**Protein content of human control skeletal muscle (1 to 359 of 4670)**

Skeletal muscle tissue from control donors was analysed by label-free data-independent acquisition proteomics.

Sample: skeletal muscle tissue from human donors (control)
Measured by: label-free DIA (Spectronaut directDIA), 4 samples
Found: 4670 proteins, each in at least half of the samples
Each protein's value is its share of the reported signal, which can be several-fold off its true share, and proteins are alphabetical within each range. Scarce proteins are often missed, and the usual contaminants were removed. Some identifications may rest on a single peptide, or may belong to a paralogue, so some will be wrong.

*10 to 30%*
Carbonic anhydrase 3 (CA3).

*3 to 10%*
Fructose-bisphosphate aldolase A (ALDOA); Glyceraldehyde-3-phosphate dehydrogenase (GAPDH); Myoglobin (MB); Putative beta-actin-like protein 3 (POTEKP); Tropomyosin alpha-4 chain (TPM4).

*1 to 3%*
Actin, cytoplasmic 1 (ACTB); Alpha-actinin-2 (ACTN2); LIM domain-binding protein 3 (LDB3); Myosin light chain 1/3, skeletal muscle isoform (MYL1); Myosin regulatory light chain 11 (MYL11); Pyruvate kinase PKM (PKM); Glycogen phosphorylase, muscle form (PYGM); Tropomyosin alpha-1 chain (TPM1).

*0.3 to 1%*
Alpha-actinin-3 (ACTN3); Adenylate kinase isoenzyme 1 (AK1); Adenylate kinase isoenzyme 5 (AK5); Albumin (ALB); Sarcoplasmic/endoplasmic reticulum calcium ATPase 1 (ATP2A1); ATP synthase F(1) complex subunit alpha, mitochondrial (ATP5F1A); ATP synthase F(1) complex subunit beta, mitochondrial (ATP5F1B); Creatine kinase M-type (CKM); Elongation factor 1-alpha 1 (EEF1A1); Beta-enolase (ENO3); Four and a half LIM domains protein 1 (FHL1); Histone H4 (H4C1); Hemoglobin subunit alpha (HBA1); Hemoglobin subunit beta (HBB); Heat shock 70 kDa protein 1A (HSPA1A/HSPA1B); Immunoglobulin heavy constant gamma 1 (IGHG1); Malate dehydrogenase, cytoplasmic (MDH1).
Malate dehydrogenase, mitochondrial (MDH2); Myosin-7 (MYH7); Myosin regulatory light chain 2, ventricular/cardiac muscle isoform (MYL2); Myosin light chain 3 (MYL3); Phosphoglycerate kinase 1 (PGK1); Phosphoglucomutase-1 (PGM1); Peroxiredoxin-6 (PRDX6); ADP/ATP translocase 1 (SLC25A4); Troponin C, slow skeletal and cardiac muscles (TNNC1); Troponin C, skeletal muscle (TNNC2); Troponin I, slow skeletal muscle (TNNI1); Troponin I, fast skeletal muscle (TNNI2); Troponin T, slow skeletal muscle (TNNT1); Troponin T, fast skeletal muscle (TNNT3); Triosephosphate isomerase (TPI1).

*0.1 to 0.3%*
Aconitate hydratase, mitochondrial (ACO2); Actin, alpha cardiac muscle 1 (ACTC1); Annexin A6 (ANXA6); Sarcoplasmic/endoplasmic reticulum calcium ATPase 2 (ATP2A2); ATP synthase peripheral stalk subunit OSCP, mitochondrial (ATP5PO); Carbonic anhydrase 1 (CA1); Cofilin-2 (CFL2); Creatine kinase S-type, mitochondrial (CKMT2); Alpha-crystallin B chain (CRYAB); Citrate synthase, mitochondrial (CS); Desmin (DES); Gamma-enolase (ENO2); Fatty acid-binding protein, heart (FABP3); Filamin-C (FLNC); Aspartate aminotransferase, cytoplasmic (GOT1); Aspartate aminotransferase, mitochondrial (GOT2); Histone H1.4 (H1-4); Histone H2A type 1 (H2AC11/H2AC6/H2AC12/…); Trifunctional enzyme subunit beta, mitochondrial (HADHB); Heat shock-related 70 kDa protein 2 (HSPA2); Heat shock cognate 71 kDa protein (HSPA8).
Heat shock protein beta-1 (HSPB1); Isocitrate dehydrogenase [NADP], mitochondrial (IDH2); Immunoglobulin heavy constant gamma 3 (IGHG3); L-lactate dehydrogenase A chain (LDHA); Cytochrome c oxidase subunit 2 (MT-CO2); Myosin-2 (MYH2); Myozenin-1 (MYOZ1); Protein NipSnap homolog 2 (NIPSNAP2); Protein-arginine deiminase type-2 (PADI2); Pyruvate dehydrogenase E1 component subunit alpha, somatic form, mitochondrial (PDHA1); PDZ and LIM domain protein 3 (PDLIM3); Phosphatidylethanolamine-binding protein 1 (PEBP1); ATP-dependent 6-phosphofructokinase, muscle type (PFKM); Phosphoglycerate mutase 2 (PGAM2); Peroxiredoxin-1 (PRDX1); Ubiquitin-ribosomal protein eS31 fusion protein (RPS27A); ADP/ATP translocase 3 (SLC25A6); Band 3 anion transport protein (SLC4A1); Synaptophysin-like protein 2 (SYPL2); Serotransferrin (TF); Tropomyosin beta chain (TPM2).
Tropomyosin alpha-3 chain (TPM3); Tubulin alpha-4A chain (TUBA4A); Non-selective voltage-gated ion channel VDAC1 (VDAC1); Vimentin (VIM).

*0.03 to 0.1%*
Alpha-2-macroglobulin (A2M); Medium-chain specific acyl-CoA dehydrogenase, mitochondrial (ACADM); Very long-chain specific acyl-CoA dehydrogenase, mitochondrial (ACADVL); Acetyl-CoA acetyltransferase, mitochondrial (ACAT1); Long-chain-fatty-acid--CoA ligase 1 (ACSL1); Actin, gamma-enteric smooth muscle (ACTG2); Alpha-actinin-1 (ACTN1); Acylphosphatase-2 (ACYP2); Inactive ADP-ribosyltransferase ARH2 (ADPRHL1); Adenylosuccinate synthetase isozyme 1 (ADSS1); Glycogen debranching enzyme (AGL); Aldo-keto reductase family 1 member B1 (AKR1B1); Delta-1-pyrroline-5-carboxylate dehydrogenase, mitochondrial (ALDH4A1); 4-trimethylaminobutyraldehyde dehydrogenase (ALDH9A1); Fructose-bisphosphate aldolase C (ALDOC); Annexin A2 (ANXA2).
Annexin A5 (ANXA5); ATP synthase F(1) complex subunit gamma, mitochondrial (ATP5F1C); ATP synthase F(0) complex subunit f, mitochondrial (ATP5MF); ATP synthase F(0) complex subunit g, mitochondrial (ATP5MG); ATP synthase peripheral stalk subunit b, mitochondrial (ATP5PB); Myc box-dependent-interacting protein 1 (BIN1); Flavin reductase (NADPH) (BLVRB); Complement C3 (C3); Carbonic anhydrase 2 (CA2); Adenylyl cyclase-associated protein 2 (CAP2); F-actin-capping protein subunit alpha-2 (CAPZA2); F-actin-capping protein subunit beta (CAPZB); Calsequestrin-2 (CASQ2); Catalase (CAT); Cofilin-1 (CFL1); Carboxymethylenebutenolidase homolog (CMBL).
Collagen alpha-1(VI) chain (COL6A1); Collagen alpha-2(VI) chain (COL6A2); Collagen alpha-3(VI) chain (COL6A3); Atypical kinase COQ8A, mitochondrial (COQ8A); Cytochrome c oxidase subunit 4 isoform 1, mitochondrial (COX4I1); Cytochrome c oxidase subunit 7A1, mitochondrial (COX7A1); Cysteine and glycine-rich protein 3 (CSRP3); NADH-cytochrome b5 reductase 1 (CYB5R1); Cytochrome c1, heme protein, mitochondrial (CYC1); Cytochrome c (CYCS); Decorin (DCN); 2,4-dienoyl-CoA reductase [(3E)-enoyl-CoA-producing], mitochondrial (DECR1); Dihydrolipoyl dehydrogenase, mitochondrial (DLD); Dihydrolipoyllysine-residue succinyltransferase component of 2-oxoglutarate dehydrogenase complex, mitochondrial (DLST); Delta(3,5)-Delta(2,4)-dienoyl-CoA isomerase, mitochondrial (ECH1); Elongation factor 1-alpha 2 (EEF1A2).
Elongation factor 2 (EEF2); Pro-epidermal growth factor (EGF); Alpha-enolase (ENO1); Fructose-1,6-bisphosphatase isozyme 2 (FBP2); Fibrinogen beta chain (FGB); Fibrinogen gamma chain (FGG); Fumarate hydratase, mitochondrial (FH); Peptidyl-prolyl cis-trans isomerase FKBP3 (FKBP3); Glycerol-3-phosphate dehydrogenase [NAD(+)], cytoplasmic (GPD1); Glucose-6-phosphate isomerase (GPI); Glutathione S-transferase Mu 2 (GSTM2); Glutathione S-transferase Mu 5 (GSTM5); Glutathione S-transferase omega-1 (GSTO1); Glutathione S-transferase P (GSTP1); Glycogenin-1 (GYG1); Histone H2B type 1-J (H2BC11/H2BC21).
Histone H2B type 1-D (H2BC5/H2BC18/H2BC9/…); Hydroxyacyl-coenzyme A dehydrogenase, mitochondrial (HADH); Trifunctional enzyme subunit alpha, mitochondrial (HADHA); Hemoglobin subunit delta (HBD); Protein-cysteine N-palmitoyltransferase HHAT-like protein (HHATL); Heterogeneous nuclear ribonucleoproteins A2/B1 (HNRNPA2B1); Haptoglobin (HP); Hemopexin (HPX); Heat shock protein HSP 90-alpha (HSP90AA1); Heat shock protein HSP 90-beta (HSP90AB1); Stress-70 protein, mitochondrial (HSPA9); Immunoglobulin heavy constant alpha 1 (IGHA1); Immunoglobulin heavy constant alpha 2 (IGHA2); Immunoglobulin heavy constant gamma 2 (IGHG2); Immunoglobulin heavy constant mu (IGHM); Immunoglobulin kappa constant (IGKC).
Immunoglobulin kappa variable 2D-29 (IGKV2D-29); Probable non-functional immunoglobulin kappa variable 3-7 (IGKV3-7); Immunoglobulin kappa variable 3D-11 (IGKV3D-11/IGKV3-11); Immunoglobulin lambda constant 2 (IGLC2/IGLC3); Immunoglobulin lambda-like polypeptide 5 (IGLL5); Laminin subunit gamma-1 (LAMC1); L-lactate dehydrogenase B chain (LDHB); Prelamin-A/C (LMNA); Lumican (LUM); ADP-ribose glycohydrolase MACROD1 (MACROD1); ATP synthase F(0) complex subunit a (MT-ATP6); Myosin light chain 6B (MYL6B); Myomesin-1 (MYOM1); NADH-ubiquinone oxidoreductase 75 kDa subunit, mitochondrial (NDUFS1); Nucleoside diphosphate kinase B (NME2); Puromycin-sensitive aminopeptidase (NPEPPS).
Mimecan (OGN); Obg-like ATPase 1 (OLA1); Parkinson disease protein 7 (PARK7); Pyruvate dehydrogenase E1 component subunit beta, mitochondrial (PDHB); PDZ and LIM domain protein 5 (PDLIM5); PDZ and LIM domain protein 7 (PDLIM7); Profilin-1 (PFN1); Plectin (PLEC); Peptidyl-prolyl cis-trans isomerase A (PPIA); Peroxiredoxin-2 (PRDX2); Thioredoxin-dependent peroxide reductase, mitochondrial (PRDX3); Peroxiredoxin-5, mitochondrial (PRDX5); Prolargin (PRELP); Prolyl endopeptidase (PREP); Dihydropteridine reductase (QDPR); Ras-related protein Rab-33B (RAB33B).
GTP-binding nuclear protein Ran (RAN); Radixin (RDX); Ribonuclease inhibitor (RNH1); Reticulon-4 (RTN4); Succinate dehydrogenase [ubiquinone] flavoprotein subunit, mitochondrial (SDHA); Succinate dehydrogenase [ubiquinone] iron-sulfur subunit, mitochondrial (SDHB); Methanethiol oxidase (SELENBP1); Alpha-1-antitrypsin (SERPINA1); SH3 domain-binding glutamic acid-rich protein (SH3BGR); Electrogenic aspartate/glutamate antiporter SLC25A12, mitochondrial (SLC25A12); Solute carrier family 25 member 3 (SLC25A3); ADP/ATP translocase 2 (SLC25A5); Superoxide dismutase [Cu-Zn] (SOD1); THAP domain-containing protein 5 (THAP5); Tubulin alpha-1B chain (TUBA1B); Tubulin beta chain (TUBB).
Tubulin beta-4B chain (TUBB4B); Ubiquitin-like modifier-activating enzyme 1 (UBA1); Ubiquitin-conjugating enzyme E2 variant 1 (UBE2V1); UTP--glucose-1-phosphate uridylyltransferase (UGP2); Cytochrome b-c1 complex subunit 1, mitochondrial (UQCRC1); Cytochrome b-c1 complex subunit 2, mitochondrial (UQCRC2); Cytochrome b-c1 complex subunit Rieske, mitochondrial (UQCRFS1); Non-selective voltage-gated ion channel VDAC3 (VDAC3); Vitronectin (VTN); WD repeat-containing protein 1 (WDR1); 14-3-3 protein beta/alpha (YWHAB); 14-3-3 protein epsilon (YWHAE); 14-3-3 protein gamma (YWHAG); Zinc finger protein 444 (ZNF444).

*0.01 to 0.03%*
3-ketoacyl-CoA thiolase, mitochondrial (ACAA2); Short-chain specific acyl-CoA dehydrogenase, mitochondrial (ACADS); Acyl-coenzyme A thioesterase 1 (ACOT1); Long-chain-fatty-acid--CoA ligase 6 (ACSL6); Adenosylhomocysteinase (AHCY); Apoptosis-inducing factor 1, mitochondrial (AIFM1); Aldehyde dehydrogenase, mitochondrial (ALDH2); Annexin A7 (ANXA7); Amine oxidase [copper-containing] 3 (AOC3); Acylamino-acid-releasing enzyme (APEH); Apolipoprotein A-I (APOA1); PRA1 family protein 3 (ARL6IP5); ATP synthase F(0) complex subunit e, mitochondrial (ATP5ME).
Bisphosphoglycerate mutase (BPGM); Cullin-associated NEDD8-dissociated protein 2 (CAND2); Calpain-1 catalytic subunit (CAPN1); F-actin-capping protein subunit alpha-1 (CAPZA1); Caveolae-associated protein 1 (CAVIN1); Complement factor B (CFB); CCR4-NOT transcription complex subunit 3 (CNOT3); Collagen alpha-1(I) chain (COL1A1); Cytochrome c oxidase subunit 6C (COX6C); Ceruloplasmin (CP); Cathepsin D (CTSD); NADH-cytochrome b5 reductase 3 (CYB5R3); L-xylulose reductase (DCXR).
Dihydrolipoyllysine-residue acetyltransferase component of pyruvate dehydrogenase complex, mitochondrial (DLAT); Dermatopontin (DPT); Elongation factor 1-gamma (EEF1G); Eukaryotic translation initiation factor 5A-1 (EIF5A); Electron transfer flavoprotein subunit alpha, mitochondrial (ETFA); Electron transfer flavoprotein subunit beta (ETFB); F-box only protein 40 (FBXO40); Four and a half LIM domains protein 3 (FHL3); FH1/FH2 domain-containing protein 1 (FHOD1); Filamin-B (FLNB); Guanidinoacetate N-methyltransferase (GAMT); Rab GDP dissociation inhibitor beta (GDI2); Lactoylglutathione lyase (GLO1).
Glycerol-3-phosphate dehydrogenase 1-like protein (GPD1L); Glycerol-3-phosphate dehydrogenase, mitochondrial (GPD2); Alanine aminotransferase 1 (GPT); Glyoxylate reductase/hydroxypyruvate reductase (GRHPR); Gelsolin (GSN); Glutathione S-transferase Mu 1 (GSTM1); Glutathione S-transferase Mu 3 (GSTM3); Glycogen [starch] synthase, muscle (GYS1); Histone H1.0 (H1-0); Histone H3.2 (H3C15); Hydroxyacylglutathione hydrolase, mitochondrial (HAGH); Hepatic and glial cell adhesion molecule (HEPACAM); High mobility group protein B1 (HMGB1).
Hydroxysteroid dehydrogenase-like protein 2 (HSDL2); 10 kDa heat shock protein, mitochondrial (HSPE1); Isocitrate dehydrogenase [NADP] cytoplasmic (IDH1); Immunoglobulin heavy variable 1-2 (IGHV1-2); Immunoglobulin heavy variable 3-7 (IGHV3-7); Immunoglobulin kappa variable 3-20 (IGKV3-20); Immunoglobulin kappa variable 4-1 (IGKV4-1); Phosphatidylinositol 3,4,5-trisphosphate 5-phosphatase 1 (INPP5D); BTB/POZ domain-containing protein KCTD16 (KCTD16); Kininogen-1 (KNG1); Laminin subunit beta-2 (LAMB2); Glutathione S-transferase LANCL1 (LANCL1); Galectin-1 (LGALS1).
LIM and cysteine-rich domains protein 1 (LMCD1); Core histone macro-H2A.1 (MACROH2A1); Microtubule-associated protein tau (MAPT); Meteorin-like protein (METRNL); Microsomal glutathione S-transferase 2 (MGST2); Protein NDRG2 (NDRG2); NADH dehydrogenase [ubiquinone] 1 alpha subcomplex subunit 12 (NDUFA12); NADH dehydrogenase [ubiquinone] 1 alpha subcomplex subunit 13 (NDUFA13); Cytochrome c oxidase subunit NDUFA4 (NDUFA4); NADH dehydrogenase [ubiquinone] 1 alpha subcomplex subunit 9, mitochondrial (NDUFA9); NADH dehydrogenase [ubiquinone] 1 beta subcomplex subunit 10 (NDUFB10); NADH dehydrogenase [ubiquinone] iron-sulfur protein 2, mitochondrial (NDUFS2); NADH dehydrogenase [ubiquinone] iron-sulfur protein 3, mitochondrial (NDUFS3).
NADH dehydrogenase [ubiquinone] iron-sulfur protein 5 (NDUFS5); NADH dehydrogenase [ubiquinone] flavoprotein 1, mitochondrial (NDUFV1); NAD(P) transhydrogenase, mitochondrial (NNT); Alpha-1-acid glycoprotein 1 (ORM1); Alpha-1-acid glycoprotein 2 (ORM2); Protein disulfide-isomerase (P4HB); Poly(rC)-binding protein 1 (PCBP1); Phosphoglycerate mutase 1 (PGAM1); Prohibitin 1 (PHB1); Prohibitin-2 (PHB2); Phosphorylase b kinase gamma catalytic chain, skeletal muscle/heart isoform (PHKG1); DNA polymerase alpha catalytic subunit (POLA1); Serine/threonine-protein phosphatase 2A catalytic subunit beta isoform (PPP2CB).
Serine/threonine-protein phosphatase 2B catalytic subunit beta isoform (PPP3CB); cAMP-dependent protein kinase type I-alpha regulatory subunit (PRKAR1A); cAMP-dependent protein kinase type II-alpha regulatory subunit (PRKAR2A); Proteasome subunit alpha type-6 (PSMA6); Proteasome subunit alpha type-7 (PSMA7); Proteasome subunit beta type-1 (PSMB1); Proteasome subunit beta type-6 (PSMB6); Ras-related C3 botulinum toxin substrate 1 (RAC1); Large ribosomal subunit protein eL14 (RPL14); Large ribosomal subunit protein eL22 (RPL22); Large ribosomal subunit protein uL15 (RPL27A); Small ribosomal subunit protein uS11 (RPS14); Small ribosomal subunit protein uS13 (RPS18).
Sorting and assembly machinery component 50 homolog (SAMM50); Serpin B6 (SERPINB6); Mitochondrial 2-oxoglutarate/malate carrier protein (SLC25A11); Solute carrier family 2, facilitated glucose transporter member 1 (SLC2A1); Alpha-1-syntrophin (SNTA1); Superoxide dismutase [Mn], mitochondrial (SOD2); Spectrin beta chain, erythrocytic (SPTB); Hsc70-interacting protein (ST13); Stress-induced-phosphoprotein 1 (STIP1); Succinate--CoA ligase [ADP-forming] subunit beta, mitochondrial (SUCLA2); Synemin (SYNM); Voltage-gated monoatomic cation channel TMEM109 (TMEM109); Trimeric intracellular cation channel type A (TMEM38A).
Thiol S-methyltransferase TMT1A (TMT1A); Ubiquitin-conjugating enzyme E2 N (UBE2N); Protein unc-45 homolog B (UNC45B); Cytochrome b-c1 complex subunit 9 (UQCR10); Cytochrome b-c1 complex subunit 8 (UQCRQ); Ubiquitin carboxyl-terminal hydrolase 14 (USP14); Vinculin (VCL); Non-selective voltage-gated ion channel VDAC2 (VDAC2).

The most abundant proteins are carbonic anhydrase 3, myoglobin, glycolytic enzymes (aldolase A, GAPDH), glycogen phosphorylase and sarcomeric proteins. Both slow and fast troponin isoforms are present, consistent with the mixed fibre types of human muscle. Haemoglobin, albumin and immunoglobulin come from blood in the tissue.